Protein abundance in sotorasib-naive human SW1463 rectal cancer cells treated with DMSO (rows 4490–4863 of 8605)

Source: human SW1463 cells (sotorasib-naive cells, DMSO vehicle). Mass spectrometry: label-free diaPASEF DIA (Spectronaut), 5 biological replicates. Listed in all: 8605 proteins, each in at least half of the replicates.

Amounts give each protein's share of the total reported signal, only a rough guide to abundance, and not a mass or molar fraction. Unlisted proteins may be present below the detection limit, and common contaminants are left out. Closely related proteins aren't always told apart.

| rank | gene | protein | amount (ppm) |
| --- | --- | --- | --- |
| 4490 | B3GAT3 | Galactosylgalactosylxylosylprotein 3-beta-glucuronosyltransferase 3 | 26 |
| 4491 | UBE2V2 | Ubiquitin-conjugating enzyme E2 variant 2 | 26 |
| 4492 | RMND1 | Required for meiotic nuclear division protein 1 homolog | 26 |
| 4493 | BORCS6 | BLOC-1-related complex subunit 6 | 26 |
| 4494 | BSDC1 | BSD domain-containing protein 1 | 26 |
| 4495 | EYA3 | Protein phosphatase EYA3 | 26 |
| 4496 | COMMD4 | COMM domain-containing protein 4 | 26 |
| 4497 | MMGT1 | ER membrane protein complex subunit 5 | 26 |
| 4498 | TIMMDC1 | Complex I assembly factor TIMMDC1, mitochondrial | 26 |
| 4499 | BIN3 | Bridging integrator 3 | 26 |
| 4500 | KDELR2 | ER lumen protein-retaining receptor 2 | 26 |
| 4501 | ABHD2 | Monoacylglycerol lipase ABHD2 | 26 |
| 4502 | CHEK2 | Serine/threonine-protein kinase Chk2 | 26 |
| 4503 | CST1 | Cystatin-SN | 26 |
| 4504 | RMI2 | RecQ-mediated genome instability protein 2 | 26 |
| 4505 | SLC35A2 | UDP-galactose translocator | 26 |
| 4506 | XPC | DNA repair protein complementing XP-C cells | 26 |
| 4507 | HACD2 | Very-long-chain (3R)-3-hydroxyacyl-CoA dehydratase 2 | 26 |
| 4508 | RPUSD2 | Pseudouridylate synthase RPUSD2 | 26 |
| 4509 | PEX1 | Peroxisomal ATPase PEX1 | 26 |
| 4510 | TIMM9 | Mitochondrial import inner membrane translocase subunit Tim9 | 26 |
| 4511 | CTSH | Pro-cathepsin H | 26 |
| 4512 | DIPK2A | Divergent protein kinase domain 2A | 26 |
| 4513 | NEK7 | Serine/threonine-protein kinase Nek7 | 26 |
| 4514 | HNF1A | Hepatocyte nuclear factor 1-alpha | 26 |
| 4515 | C2orf49 | Ashwin | 26 |
| 4516 | INTS12 | Integrator complex subunit 12 | 26 |
| 4517 | NPEPL1 | Probable aminopeptidase NPEPL1 | 26 |
| 4518 | SRCAP | Helicase SRCAP | 26 |
| 4519 | YTHDC2 | 3'-5' RNA helicase YTHDC2 | 26 |
| 4520 | IRAK1 | Interleukin-1 receptor-associated kinase 1 | 26 |
| 4521 | TMEM115 | Transmembrane protein 115 | 26 |
| 4522 | BRAP | BRCA1-associated protein | 26 |
| 4523 | POMP | Proteasome maturation protein | 26 |
| 4524 | BLOC1S4 | Biogenesis of lysosome-related organelles complex 1 subunit 4 | 26 |
| 4525 | DUS1L | tRNA-dihydrouridine(16/17) synthase [NAD(P)(+)]-like | 26 |
| 4526 | ZBED3 | Zinc finger BED domain-containing protein 3 | 26 |
| 4527 | CHMP7 | Charged multivesicular body protein 7 | 26 |
| 4528 | SPEN | Msx2-interacting protein | 26 |
| 4529 | TAF6 | Transcription initiation factor TFIID subunit 6 | 26 |
| 4530 | SHARPIN | Sharpin | 26 |
| 4531 | SETD7 | Histone-lysine N-methyltransferase SETD7 | 26 |
| 4532 | EP400 | E1A-binding protein p400 | 26 |
| 4533 | PPHLN1 | Periphilin-1 | 26 |
| 4534 | HMG20A | High mobility group protein 20A | 26 |
| 4535 | ZC3H7A | Zinc finger CCCH domain-containing protein 7A | 25 |
| 4536 | SPIN1 | Spindlin-1 | 25 |
| 4537 | SLU7 | Pre-mRNA-splicing factor SLU7 | 25 |
| 4538 | ERCC6L | DNA excision repair protein ERCC-6-like | 25 |
| 4539 | PI4K2B | Phosphatidylinositol 4-kinase type 2-beta | 25 |
| 4540 | TSSC4 | U5 small nuclear ribonucleoprotein TSSC4 | 25 |
| 4541 | LRRC8D | Volume-regulated anion channel subunit LRRC8D | 25 |
| 4542 | SIRT3 | NAD-dependent protein deacetylase sirtuin-3, mitochondrial | 25 |
| 4543 | PTPRG | Receptor-type tyrosine-protein phosphatase gamma | 25 |
| 4544 | TMEM192 | Transmembrane protein 192 | 25 |
| 4545 | CTCF | Transcriptional repressor CTCF | 25 |
| 4546 | TOR1AIP2 | Torsin-1A-interacting protein 2 | 25 |
| 4547 | NPC1 | NPC intracellular cholesterol transporter 1 | 25 |
| 4548 | SPG21 | Maspardin | 25 |
| 4549 | RAD18 | E3 ubiquitin-protein ligase RAD18 | 25 |
| 4550 | TMPRSS4 | Transmembrane protease serine 4 | 25 |
| 4551 | LIMK2 | LIM domain kinase 2 | 25 |
| 4552 | POLR3D | DNA-directed RNA polymerase III subunit RPC4 | 25 |
| 4553 | MLX | Max-like protein X | 25 |
| 4554 | SAP30L | Histone deacetylase complex subunit SAP30L | 25 |
| 4555 | TTC19 | Tetratricopeptide repeat protein 19, mitochondrial | 25 |
| 4556 | TMEM38B | Trimeric intracellular cation channel type B | 25 |
| 4557 | SFSWAP | Splicing factor, suppressor of white-apricot homolog | 25 |
| 4558 | KANK4 | KN motif and ankyrin repeat domain-containing protein 4 | 25 |
| 4559 | DENND10 | DENN domain-containing protein 10 | 25 |
| 4560 | MZT2B | Mitotic-spindle organizing protein 2B | 25 |
| 4561 | CLCN2 | Chloride channel protein 2 | 25 |
| 4562 | PAN3 | PAN2-PAN3 deadenylation complex subunit PAN3 | 25 |
| 4563 | NISCH | Nischarin | 25 |
| 4564 | B3GALT5 | Beta-1,3-galactosyltransferase 5 | 25 |
| 4565 | CRTAP | Cartilage-associated protein | 25 |
| 4566 | SOD1 | Superoxide dismutase [Cu-Zn] | 25 |
| 4567 | TSEN2 | tRNA-splicing endonuclease subunit Sen2 | 25 |
| 4568 | DPY19L1 | Dpy-19 like C-mannosyltransferase 1 | 25 |
| 4569 | PPL | Periplakin | 25 |
| 4570 | CCDC25 | Coiled-coil domain-containing protein 25 | 25 |
| 4571 | FYTTD1 | UAP56-interacting factor | 25 |
| 4572 | CBX8 | Chromobox protein homolog 8 | 25 |
| 4573 | SORBS1 | Sorbin and SH3 domain-containing protein 1 | 25 |
| 4574 | SLC25A14 | Brain mitochondrial carrier protein 1 | 25 |
| 4575 | TTI1 | TELO2-interacting protein 1 homolog | 25 |
| 4576 | SMIM11 | Small integral membrane protein 11 | 25 |
| 4577 | RAB43 | Ras-related protein Rab-43 | 25 |
| 4578 | MTMR6 | Phosphatidylinositol-3,5-bisphosphate 3-phosphatase MTMR6 | 25 |
| 4579 | LPCAT4 | Lysophospholipid acyltransferase LPCAT4 | 25 |
| 4580 | DGCR2 | Integral membrane protein DGCR2/IDD | 25 |
| 4581 | RAB33B | Ras-related protein Rab-33B | 25 |
| 4582 | ARL15 | ADP-ribosylation factor-like protein 15 | 25 |
| 4583 | FASTKD3 | FAST kinase domain-containing protein 3, mitochondrial | 25 |
| 4584 | FBXO45 | F-box/SPRY domain-containing protein 1 | 25 |
| 4585 | MTRF1 | Peptide chain release factor 1, mitochondrial | 25 |
| 4586 | SENP3 | Sentrin-specific protease 3 | 25 |
| 4587 | FOXP1 | Forkhead box protein P1 | 25 |
| 4588 | TSEN54 | tRNA-splicing endonuclease subunit Sen54 | 25 |
| 4589 | RING1 | E3 ubiquitin-protein ligase RING1 | 25 |
| 4590 | TSC2 | Tuberin | 25 |
| 4591 | TOMM40L | Mitochondrial import receptor subunit TOM40B | 25 |
| 4592 | HLA-B | HLA class I histocompatibility antigen, B alpha chain | 25 |
| 4593 | TENT4B | Terminal nucleotidyltransferase 4B | 25 |
| 4594 | NSMCE4A | Non-structural maintenance of chromosomes element 4 homolog A | 25 |
| 4595 | PDLIM7 | PDZ and LIM domain protein 7 | 25 |
| 4596 | ATE1 | Arginyl-tRNA--protein transferase 1 | 25 |
| 4597 | FNDC3B | Fibronectin type III domain-containing protein 3B | 25 |
| 4598 | MSRA | Mitochondrial peptide methionine sulfoxide reductase | 25 |
| 4599 | SLC4A1AP | Kanadaptin | 25 |
| 4600 | COPS7B | COP9 signalosome complex subunit 7b | 25 |
| 4601 | CDKN2AIPNL | CDKN2AIP N-terminal-like protein | 25 |
| 4602 | MSMO1 | Methylsterol monooxygenase 1 | 25 |
| 4603 | CKAP2 | Cytoskeleton-associated protein 2 | 25 |
| 4604 | GLTP | Glycolipid transfer protein | 25 |
| 4605 | PDRG1 | p53 and DNA damage-regulated protein 1 | 25 |
| 4606 | GUF1 | Translation factor GUF1, mitochondrial | 25 |
| 4607 | LETMD1 | LETM1 domain-containing protein 1 | 25 |
| 4608 | BCL7C | B-cell CLL/lymphoma 7 protein family member C | 25 |
| 4609 | ICMT | Protein-S-isoprenylcysteine O-methyltransferase | 25 |
| 4610 | MT-ND1 | NADH-ubiquinone oxidoreductase chain 1 | 24 |
| 4611 | TRAPPC1 | Trafficking protein particle complex subunit 1 | 24 |
| 4612 | FABP2 | Fatty acid-binding protein, intestinal | 24 |
| 4613 | TCAF1 | TRPM8 channel-associated factor 1 | 24 |
| 4614 | TAF5 | Transcription initiation factor TFIID subunit 5 | 24 |
| 4615 | MED22 | Mediator of RNA polymerase II transcription subunit 22 | 24 |
| 4616 | UBL7 | Ubiquitin-like protein 7 | 24 |
| 4617 | KIFAP3 | Kinesin-associated protein 3 | 24 |
| 4618 | ATXN2 | Ataxin 2 | 24 |
| 4619 | SRA1 | Steroid receptor RNA activator 1 | 24 |
| 4620 | ASCC1 | Activating signal cointegrator 1 complex subunit 1 | 24 |
| 4621 | CRIPT | Cysteine-rich PDZ-binding protein | 24 |
| 4622 | PDZK1IP1 | PDZK1-interacting protein 1 | 24 |
| 4623 | ZMYND8 | MYND-type zinc finger-containing chromatin reader ZMYND8 | 24 |
| 4624 | JPH1 | Junctophilin-1 | 24 |
| 4625 | POP4 | Ribonuclease P protein subunit p29 | 24 |
| 4626 | PARG | Poly(ADP-ribose) glycohydrolase | 24 |
| 4627 | COQ8B | Atypical kinase COQ8B, mitochondrial | 24 |
| 4628 | HDDC3 | Guanosine-3',5'-bis(diphosphate) 3'-pyrophosphohydrolase MESH1 | 24 |
| 4629 | FAM111B | Serine protease FAM111B | 24 |
| 4630 | PURB | Transcriptional regulator protein Pur-beta | 24 |
| 4631 | LMF2 | Lipase maturation factor 2 | 24 |
| 4632 | RIMOC1 | RAB7A-interacting MON1-CCZ1 complex subunit 1 | 24 |
| 4633 | CCDC9 | Coiled-coil domain-containing protein 9 | 24 |
| 4634 | RBBP6 | E3 ubiquitin-protein ligase RBBP6 | 24 |
| 4635 | SCAMP4 | Secretory carrier-associated membrane protein 4 | 24 |
| 4636 | POLR3E | DNA-directed RNA polymerase III subunit RPC5 | 24 |
| 4637 | NHSL3 | NHS-like protein 3 | 24 |
| 4638 | PTBP2 | Polypyrimidine tract-binding protein 2 | 24 |
| 4639 | CPEB4 | Cytoplasmic polyadenylation element-binding protein 4 | 24 |
| 4640 | ZNF148 | Zinc finger protein 148 | 24 |
| 4641 | PHETA1 | Sesquipedalian-1 | 24 |
| 4642 | ANO9 | Anoctamin-9 | 24 |
| 4643 | HEXIM1 | Protein HEXIM1 | 24 |
| 4644 | GLE1 | mRNA export factor GLE1 | 24 |
| 4645 | TMEM177 | Transmembrane protein 177 | 24 |
| 4646 | SPECC1L | Cytospin-A | 24 |
| 4647 | LRRC1 | Leucine-rich repeat-containing protein 1 | 24 |
| 4648 | GSKIP | GSK3B-interacting protein | 24 |
| 4649 | DOP1B | Protein DOP1B | 24 |
| 4650 | RAD1 | Cell cycle checkpoint protein RAD1 | 24 |
| 4651 | SLC43A1 | Large neutral amino acids transporter small subunit 3 | 24 |
| 4652 | ARK2N | Protein ARK2N | 24 |
| 4653 | VAMP3 | Vesicle-associated membrane protein 3 | 24 |
| 4654 | TRIP10 | Cdc42-interacting protein 4 | 24 |
| 4655 | C6orf136 | Uncharacterized protein C6orf136 | 24 |
| 4656 | RSRC2 | Arginine/serine-rich coiled-coil protein 2 | 24 |
| 4657 | GPR89A/GPR89B | Golgi pH regulator A | 24 |
| 4658 | ZHX2 | Zinc fingers and homeoboxes protein 2 | 24 |
| 4659 | GPATCH11 | G patch domain-containing protein 11 | 24 |
| 4660 | TBC1D17 | TBC1 domain family member 17 | 24 |
| 4661 | CYFIP2 | Cytoplasmic FMR1-interacting protein | 24 |
| 4662 | KAT7 | Histone acetyltransferase KAT7 | 24 |
| 4663 | AMFR | E3 ubiquitin-protein ligase AMFR | 24 |
| 4664 | RSL24D1 | Probable ribosome biogenesis protein RLP24 | 24 |
| 4665 | CASP9 | Caspase-9 | 24 |
| 4666 | GSK3A | Glycogen synthase kinase-3 alpha | 24 |
| 4667 | RNF13 | E3 ubiquitin-protein ligase RNF13 | 24 |
| 4668 | TAF9 | Transcription initiation factor TFIID subunit 9 | 24 |
| 4669 | WRN | Bifunctional 3'-5' exonuclease/ATP-dependent helicase WRN | 24 |
| 4670 | SNAPIN | SNARE-associated protein Snapin | 24 |
| 4671 | KIF3B | Kinesin-like protein KIF3B | 24 |
| 4672 | TOP3B | DNA topoisomerase 3-beta-1 | 24 |
| 4673 | SH3PXD2B | SH3 and PX domain-containing protein 2B | 24 |
| 4674 | TNS4 | Tensin-4 | 24 |
| 4675 | CHP1 | Calcineurin B homologous protein 1 | 24 |
| 4676 | LPP | Lipoma-preferred partner | 24 |
| 4677 | WLS | Protein wntless homolog | 24 |
| 4678 | MTFMT | Methionyl-tRNA formyltransferase, mitochondrial | 24 |
| 4679 | CYP4X1 | Cytochrome P450 4X1 | 24 |
| 4680 | KIF1B | Kinesin-like protein KIF1B | 24 |
| 4681 | TMEM185B | Transmembrane protein 185B | 24 |
| 4682 | SLC6A20 | Sodium- and chloride-dependent transporter XTRP3 | 24 |
| 4683 | SHKBP1 | SH3KBP1-binding protein 1 | 24 |
| 4684 | CRELD2 | Protein disulfide isomerase CRELD2 | 24 |
| 4685 | NSMCE1 | Non-structural maintenance of chromosomes element 1 homolog | 24 |
| 4686 | GLA | Alpha-galactosidase A | 24 |
| 4687 | MET | Hepatocyte growth factor receptor | 24 |
| 4688 | PML | Protein PML | 24 |
| 4689 | STX8 | Syntaxin-8 | 24 |
| 4690 | DBN1 | Drebrin | 24 |
| 4691 | EPS15L1 | Epidermal growth factor receptor substrate 15-like 1 | 24 |
| 4692 | ARHGAP26 | Rho GTPase-activating protein 26 | 24 |
| 4693 | MMTAG2 | Multiple myeloma tumor-associated protein 2 | 24 |
| 4694 | ANKS4B | Ankyrin repeat and SAM domain-containing protein 4B | 24 |
| 4695 | CLIP2 | CAP-Gly domain-containing linker protein 2 | 24 |
| 4696 | NOP53 | Ribosome biogenesis protein NOP53 | 24 |
| 4697 | UPP1 | Uridine phosphorylase 1 | 24 |
| 4698 | OCRL | Inositol polyphosphate 5-phosphatase OCRL | 23 |
| 4699 | DOLPP1 | Dolichyldiphosphatase 1 | 23 |
| 4700 | STX17 | Syntaxin-17 | 23 |
| 4701 | LRRC58 | Leucine-rich repeat-containing protein 58 | 23 |
| 4702 | KDSR | 3-ketodihydrosphingosine reductase | 23 |
| 4703 | STX6 | Syntaxin-6 | 23 |
| 4704 | RAB3IP | Rab-3A-interacting protein | 23 |
| 4705 | ICOSLG | ICOS ligand | 23 |
| 4706 | RPS6KA5 | Ribosomal protein S6 kinase alpha-5 | 23 |
| 4707 | ACOX3 | Peroxisomal acyl-coenzyme A oxidase 3 | 23 |
| 4708 | LAMTOR5 | Ragulator complex protein LAMTOR5 | 23 |
| 4709 | RPRD2 | Regulation of nuclear pre-mRNA domain-containing protein 2 | 23 |
| 4710 | ATG4B | Cysteine protease ATG4B | 23 |
| 4711 | PTER | N-acetyltaurine hydrolase | 23 |
| 4712 | ENSA | Alpha-endosulfine | 23 |
| 4713 | RCN2 | Reticulocalbin-2 | 23 |
| 4714 | MICU2 | Calcium uptake protein 2, mitochondrial | 23 |
| 4715 | STK10 | Serine/threonine-protein kinase 10 | 23 |
| 4716 | TIMP1 | Metalloproteinase inhibitor 1 | 23 |
| 4717 | MRPL32 | Large ribosomal subunit protein bL32m | 23 |
| 4718 | TSR2 | Pre-rRNA-processing protein TSR2 homolog | 23 |
| 4719 | TMX3 | Protein disulfide-isomerase TMX3 | 23 |
| 4720 | STK38 | Serine/threonine-protein kinase 38 | 23 |
| 4721 | NMNAT3 | Nicotinamide/nicotinic acid mononucleotide adenylyltransferase 3 | 23 |
| 4722 | EZH2 | Histone-lysine N-methyltransferase EZH2 | 23 |
| 4723 | RANBP10 | Ran-binding protein 10 | 23 |
| 4724 | RIOK1 | Serine/threonine-protein kinase RIO1 | 23 |
| 4725 | THOC7 | THO complex subunit 7 | 23 |
| 4726 | SNAP29 | Synaptosomal-associated protein 29 | 23 |
| 4727 | EHMT2 | Histone-lysine N-methyltransferase EHMT2 | 23 |
| 4728 | MALSU1 | Mitochondrial assembly of ribosomal large subunit protein 1 | 23 |
| 4729 | RBM42 | RNA-binding protein 42 | 23 |
| 4730 | SZRD1 | SUZ RNA-binding domain-containing | 23 |
| 4731 | GADD45GIP1 | Large ribosomal subunit protein mL64 | 23 |
| 4732 | ZFYVE21 | Zinc finger FYVE domain-containing protein 21 | 23 |
| 4733 | FRMD8 | FERM domain-containing protein 8 | 23 |
| 4734 | PHC2 | Polyhomeotic-like protein 2 | 23 |
| 4735 | MTERF4 | Transcription termination factor 4, mitochondrial | 23 |
| 4736 | USP4 | Ubiquitin carboxyl-terminal hydrolase 4 | 23 |
| 4737 | KLF5 | Krueppel-like factor 5 | 23 |
| 4738 | IQGAP3 | Ras GTPase-activating-like protein IQGAP3 | 23 |
| 4739 | TMEM131 | Transmembrane protein 131 | 23 |
| 4740 | DEFA1/DEFA3 | Neutrophil defensin 1 | 23 |
| 4741 | AHR | Aryl hydrocarbon receptor | 23 |
| 4742 | TMEM135 | Transmembrane protein 135 | 23 |
| 4743 | KIFC1 | Kinesin-like protein KIFC1 | 23 |
| 4744 | BCL2L13 | Bcl-2-like protein 13 | 23 |
| 4745 | MEA1 | Male-enhanced antigen 1 | 23 |
| 4746 | POP7 | Ribonuclease P protein subunit p20 | 23 |
| 4747 | MANSC1 | MANSC domain-containing protein 1 | 23 |
| 4748 | SUZ12 | Polycomb protein SUZ12 | 23 |
| 4749 | CYP4F2 | Cytochrome P450 4F2 | 23 |
| 4750 | IGF2BP3 | Insulin-like growth factor 2 mRNA-binding protein 3 | 23 |
| 4751 | COPRS | Coordinator of PRMT5 and differentiation stimulator | 23 |
| 4752 | MOSPD2 | Motile sperm domain-containing protein 2 | 23 |
| 4753 | NAA40 | N-alpha-acetyltransferase 40 | 23 |
| 4754 | LRP1 | Prolow-density lipoprotein receptor-related protein 1 | 23 |
| 4755 | KIF21A | Kinesin-like protein KIF21A | 23 |
| 4756 | CLDN12 | Claudin-12 | 23 |
| 4757 | ZNF384 | Zinc finger protein 384 | 23 |
| 4758 | LGMN | Legumain | 23 |
| 4759 | MYORG | Myogenesis-regulating glycosidase | 23 |
| 4760 | NCKIPSD | NCK-interacting protein with SH3 domain | 23 |
| 4761 | SLC39A14 | Metal cation symporter ZIP14 | 23 |
| 4762 | SLC19A1 | Reduced folate transporter | 23 |
| 4763 | IFNGR1 | Interferon gamma receptor 1 | 23 |
| 4764 | MZT2A | Mitotic-spindle organizing protein 2A | 23 |
| 4765 | AFTPH | Aftiphilin | 23 |
| 4766 | ZZEF1 | Zinc finger ZZ-type and EF-hand domain-containing protein 1 | 23 |
| 4767 | GEMIN8 | Gem-associated protein 8 | 23 |
| 4768 | NDUFS4 | NADH dehydrogenase [ubiquinone] iron-sulfur protein 4, mitochondrial | 23 |
| 4769 | RAB9A | Ras-related protein Rab-9A | 23 |
| 4770 | RBPJ | Recombining binding protein suppressor of hairless | 23 |
| 4771 | MNX1 | Motor neuron and pancreas homeobox protein 1 | 23 |
| 4772 | TGFBRAP1 | Transforming growth factor-beta receptor-associated protein 1 | 23 |
| 4773 | APTX | Aprataxin | 23 |
| 4774 | SLCO2B1 | Solute carrier organic anion transporter family member 2B1 | 23 |
| 4775 | BLOC1S3 | Biogenesis of lysosome-related organelles complex 1 subunit 3 | 23 |
| 4776 | YEATS4 | YEATS domain-containing protein 4 | 23 |
| 4777 | RRAGA | Ras-related GTP-binding protein A | 23 |
| 4778 | TMF1 | TATA element modulatory factor | 23 |
| 4779 | GTF2E1 | General transcription factor IIE subunit 1 | 23 |
| 4780 | CYP51A1 | Lanosterol 14-alpha demethylase | 23 |
| 4781 | HMGCR | 3-hydroxy-3-methylglutaryl-coenzyme A reductase | 23 |
| 4782 | COX18 | Cytochrome c oxidase assembly protein COX18, mitochondrial | 23 |
| 4783 | BRK1 | Protein BRICK1 | 23 |
| 4784 | ARG2 | Arginase-2, mitochondrial | 23 |
| 4785 | GPRC5A | Retinoic acid-induced protein 3 | 23 |
| 4786 | CFAP298 | Cilia- and flagella-associated protein 298 | 23 |
| 4787 | FARS2 | Phenylalanine--tRNA ligase, mitochondrial | 23 |
| 4788 | EI24 | Etoposide-induced protein 2.4 homolog | 23 |
| 4789 | BICD2 | Protein bicaudal D homolog 2 | 23 |
| 4790 | SUN1 | SUN domain-containing protein 1 | 23 |
| 4791 | MARK3 | MAP/microtubule affinity-regulating kinase 3 | 23 |
| 4792 | TMEM65 | Transmembrane protein 65 | 23 |
| 4793 | DNAJC1 | DnaJ homolog subfamily C member 1 | 23 |
| 4794 | RSRC1 | Serine/Arginine-related protein 53 | 23 |
| 4795 | LAPTM4B | Lysosomal-associated transmembrane protein 4B | 23 |
| 4796 | NME7 | Nucleoside diphosphate kinase homolog 7 | 23 |
| 4797 | EHBP1 | EH domain-binding protein 1 | 23 |
| 4798 | WWP2 | NEDD4-like E3 ubiquitin-protein ligase WWP2 | 22 |
| 4799 | NFKB2 | Nuclear factor NF-kappa-B p100 subunit | 22 |
| 4800 | REPIN1 | DNA-binding protein REPIN1 | 22 |
| 4801 | DHPS | Deoxyhypusine synthase | 22 |
| 4802 | DNMBP | Dynamin-binding protein | 22 |
| 4803 | MORF4L1 | Mortality factor 4-like protein 1 | 22 |
| 4804 | METTL17 | Ribosome assembly protein METTL17, mitochondrial | 22 |
| 4805 | RPS6KB1 | Ribosomal protein S6 kinase beta-1 | 22 |
| 4806 | POLR2L | DNA-directed RNA polymerases I, II, and III subunit RPABC5 | 22 |
| 4807 | ZWILCH | Protein zwilch homolog | 22 |
| 4808 | CPSF4 | Cleavage and polyadenylation specificity factor subunit 4 | 22 |
| 4809 | UQCC2 | Ubiquinol-cytochrome c reductase complex assembly factor 2 | 22 |
| 4810 | NOM1 | Nucleolar MIF4G domain-containing protein 1 | 22 |
| 4811 | MYADM | Myeloid-associated differentiation marker | 22 |
| 4812 | P4HTM | Transmembrane prolyl 4-hydroxylase | 22 |
| 4813 | TRAF2 | TNF receptor-associated factor 2 | 22 |
| 4814 | HMGN1 | Non-histone chromosomal protein HMG-14 | 22 |
| 4815 | ZNF432 | Zinc finger protein 432 | 22 |
| 4816 | MAN1A2 | Mannosyl-oligosaccharide 1,2-alpha-mannosidase IB | 22 |
| 4817 | MTRES1 | Mitochondrial transcription rescue factor 1 | 22 |
| 4818 | CDK4 | Cyclin-dependent kinase 4 | 22 |
| 4819 | DHX57 | Putative ATP-dependent RNA helicase DHX57 | 22 |
| 4820 | ATP13A3 | Polyamine-transporting ATPase 13A3 | 22 |
| 4821 | CTU1 | Cytoplasmic tRNA 2-thiolation protein 1 | 22 |
| 4822 | SNTB2 | Beta-2-syntrophin | 22 |
| 4823 | BOLA3 | BolA-like protein 3 | 22 |
| 4824 | DIAPH3 | Protein diaphanous homolog 3 | 22 |
| 4825 | LNPK | Endoplasmic reticulum junction formation protein lunapark | 22 |
| 4826 | ANLN | Anillin | 22 |
| 4827 | CISD3 | CDGSH iron-sulfur domain-containing protein 3, mitochondrial | 22 |
| 4828 | RNF2 | E3 ubiquitin-protein ligase RING2 | 22 |
| 4829 | VPS8 | Vacuolar protein sorting-associated protein 8 homolog | 22 |
| 4830 | IGSF8 | Immunoglobulin superfamily member 8 | 22 |
| 4831 | CLN6 | Ceroid-lipofuscinosis neuronal protein 6 | 22 |
| 4832 | LRIG1 | Leucine-rich repeats and immunoglobulin-like domains protein 1 | 22 |
| 4833 | XPNPEP3 | Xaa-Pro aminopeptidase 3 | 22 |
| 4834 | HSDL1 | Inactive hydroxysteroid dehydrogenase-like protein 1 | 22 |
| 4835 | ECE1 | Endothelin-converting enzyme 1 | 22 |
| 4836 | PAN2 | PAN2-PAN3 deadenylation complex catalytic subunit PAN2 | 22 |
| 4837 | SDE2 | Splicing regulator SDE2 | 22 |
| 4838 | SMURF1 | E3 ubiquitin-protein ligase SMURF1 | 22 |
| 4839 | CNOT4 | CCR4-NOT transcription complex subunit 4 | 22 |
| 4840 | TMED8 | Protein TMED8 | 22 |
| 4841 | MUL1 | Mitochondrial ubiquitin ligase activator of NFKB 1 | 22 |
| 4842 | CALCOCO1 | Calcium-binding and coiled-coil domain-containing protein 1 | 22 |
| 4843 | CLCN7 | H(+)/Cl(-) exchange transporter 7 | 22 |
| 4844 | APAF1 | Apoptotic protease-activating factor 1 | 22 |
| 4845 | WFS1 | Wolframin | 22 |
| 4846 | UTRN | Utrophin | 22 |
| 4847 | STK3 | Serine/threonine-protein kinase 3 | 22 |
| 4848 | TAPBPL | Tapasin-related protein | 22 |
| 4849 | MAK16 | Protein MAK16 homolog | 22 |
| 4850 | MMP24OS | Protein MMP24OS | 22 |
| 4851 | KIF13A | Kinesin-like protein KIF13A | 22 |
| 4852 | CRELD1 | protein disulfide-isomerase | 22 |
| 4853 | RSF1 | Remodeling and spacing factor 1 | 22 |
| 4854 | IREB2 | Iron-responsive element-binding protein 2 | 22 |
| 4855 | CSNK1D | Casein kinase I isoform delta | 22 |
| 4856 | ACE | Angiotensin-converting enzyme | 22 |
| 4857 | CD320 | CD320 antigen | 22 |
| 4858 | RANBP9 | Ran-binding protein 9 | 22 |
| 4859 | S100A13 | Protein S100-A13 | 22 |
| 4860 | SLC38A2 | Sodium-coupled neutral amino acid symporter 2 | 22 |
| 4861 | TOR1A | Torsin-1A | 22 |
| 4862 | TGS1 | Trimethylguanosine synthase | 22 |
| 4863 | FARP2 | FERM, ARHGEF and pleckstrin domain-containing protein 2 | 22 |